**rihC – Non-specific ribonucleoside hydrolase RihC, Escherichia coli**

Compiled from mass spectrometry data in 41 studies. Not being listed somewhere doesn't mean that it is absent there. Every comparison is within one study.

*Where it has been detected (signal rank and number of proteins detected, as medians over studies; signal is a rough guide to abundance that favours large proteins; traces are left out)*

- cultured cells [#900 of 1900 (37 studies, middle half 660 to 1100)]
- cultured cells (Escherichia coli with Escherichia phage hildybeyeler) [#1000 of 2400 (1 study)]
- cultured cells (Escherichia coli with Escherichia virus T7) [#1200 of 2700 (1 study)]
- cultured cells (Escherichia coli with Piromyces finnis) [#1000 of 1600 (1 study)]

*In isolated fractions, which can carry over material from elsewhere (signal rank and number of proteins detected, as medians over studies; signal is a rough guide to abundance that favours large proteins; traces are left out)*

- cultured cells, soluble high molecular weight fraction [#500 of 1800 (1 study)]

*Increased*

- K4M* strain vs K4e parental strain, during mevalonate production [engineered formatotrophic Escherichia coli K4 strains carrying the mevalonate pathway plasmid]: 1.8x (n=4)
- evolved K4Me1 vs K4e parental strain, during mevalonate production [engineered formatotrophic Escherichia coli K4 strains carrying the mevalonate pathway plasmid]: 2.5x (n=4)
- evolved K4Me2 vs K4e parental strain, during mevalonate production [engineered formatotrophic Escherichia coli K4 strains carrying the mevalonate pathway plasmid]: 6.7x (n=4)
- evolved K4Me1 vs K4e parental strain [engineered formatotrophic Escherichia coli K4 strains]: 2.1x (n=3)
- evolved K4Me2 vs K4e parental strain [engineered formatotrophic Escherichia coli K4 strains]: 3.2x (n=3)
- tolC ybjP double deletion vs wild type, exponential phase [Escherichia coli BW25113 cells grown in Mueller Hinton broth, exponential phase]: 1.7x (n=3)
- tolC ybjP double deletion vs wild type, stationary phase [Escherichia coli BW25113 cells grown in Mueller Hinton broth, stationary phase]: 1.5x (n=3)

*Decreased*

- L31 deletion vs wild type [Escherichia coli K-12 MG1655 cells]: 2.1x (n=3)
- dnaKJ deletion vs wild type [Escherichia coli MG1655 cells grown in LB]: 2.2x (n=2)
- 90 min outgrowth vs stationary phase (0 min) [Escherichia coli K-12 cells growing in LB]: 16x (n=2)
- nitroxoline-resistant mutant M1 vs wild type [Escherichia coli ATCC 25922 grown to early stationary phase in Mueller-Hinton broth]: 2.2x (n=4)
- nitroxoline-resistant mutant M7 vs wild type [Escherichia coli ATCC 25922 grown to early stationary phase in Mueller-Hinton broth]: 2.9x (n=4)
- nitroxoline-resistant mutant M10 vs wild type [Escherichia coli ATCC 25922 grown to early stationary phase in Mueller-Hinton broth]: 3.6x (n=4)
- 2,2'-dipyridyl (iron chelation) vs no chelator, in tusA deletion [Escherichia coli BW25113 cells grown anaerobically in LB with nitrate]: 2.4x (n=3)
- corramycin (0.125x MIC) vs DMSO [Escherichia coli ATCC 25922 cells grown in LB to early stationary phase]: 1.8x (n=4)
- Resc4 expression vs natural metC expression [soluble fraction of E. coli delta metC cells grown in minimal medium to stationary phase]: 1.6x (n=3)